Proteins co-purifying with tagged wild-type histone H3.3 from human neural stem cells

Human neural stem cells expressed tagged wild-type histone H3.3. Anti-tag immunoprecipitates, digested on the beads, were compared with control pull-downs from cells without the tagged bait. H3.3 is the replication-independent histone H3 variant, and it is mutated in paediatric high-grade gliomas. Proteins enriched over the control are candidate partners of H3.3, either in nucleosomes or in soluble chaperone complexes.

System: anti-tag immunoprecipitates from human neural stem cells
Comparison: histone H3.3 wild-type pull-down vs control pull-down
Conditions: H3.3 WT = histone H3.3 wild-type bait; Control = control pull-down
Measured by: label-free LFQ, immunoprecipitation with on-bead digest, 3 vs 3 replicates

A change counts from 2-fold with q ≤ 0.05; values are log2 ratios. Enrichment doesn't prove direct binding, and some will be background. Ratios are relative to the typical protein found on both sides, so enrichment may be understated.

Of 82 proteins compared, 23 were enriched.

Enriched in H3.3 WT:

| symbol | description | log2 ratio | consistent replicates |
| --- | --- | --- | --- |
| H3-3A | Histone H3.3 | +8.4 | 3/3 |
| H2AC20/H2AC18/H2AC14/… | Histone H2A type 2-C | +7.1 | 3/3 |
| H2BC21 | Histone H2B type 2-E | +5.1 | 3/3 |
| H4C1 | Histone H4 | +3.9 | 3/3 |
| RPL7A | Large ribosomal subunit protein eL8 | +3.7 | 3/3 |
| RPL8 | Large ribosomal subunit protein uL2 | +3.5 | 3/3 |
| EEF1A1P5/EEF1A1/EEF1A2 | Putative elongation factor 1-alpha-like 3 | +3.4 | 3/3 |
| H1-4 | Histone H1.4 | +2.5 | 3/3 |
| HSPA8/HSPA2 | Heat shock cognate 71 kDa protein | +2.3 | 3/3 |
| RPL19 | Large ribosomal subunit protein eL19 | +1.9 | 3/3 |
| TUBA1C/TUBA1A/TUBA1B/… | Tubulin alpha-1C chain | +1.8 | 3/3 |

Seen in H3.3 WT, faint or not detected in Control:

| gene | name | replicates detected |
| --- | --- | --- |
| H2AC25/H2AC4 | Histone H2A type 3 | 3/3 |
| MACROH2A1 | Core histone macro-H2A.1 | 3/3 |
| DNAJC9 | DnaJ homolog subfamily C member 9 | 3/3 |
| ASF1B/ASF1A | Histone chaperone ASF1B | 3/3 |
| H2AC7 | Histone H2A type 1-D | 3/3 |
| RBBP4/RBBP7 | Histone-binding protein RBBP4 | 3/3 |
| RPL6 | Large ribosomal subunit protein eL6 | 3/3 |
| H2AC21 | Histone H2A type 2-B | 3/3 |
| XRCC6 | X-ray repair cross-complementing protein 6 | 3/3 |
| RPL10A | Large ribosomal subunit protein uL1 | 3/3 |
| PARP1 | Poly [ADP-ribose] polymerase 1 | 3/3 |
| HP1BP3 | Heterochromatin protein 1-binding protein 3 | 3/3 |

Besides the bait, the enriched proteins include the other core histones, H1.4 and macroH2A.1. The histone chaperones ASF1A/B, DNAJC9 and RBBP4/7 are also enriched, and these handle newly made H3–H4 dimers before deposition. Ribosomal proteins, elongation factor 1-alpha, tubulin and HSC70 are frequent background binders in pull-downs, so their enrichment should be read with caution.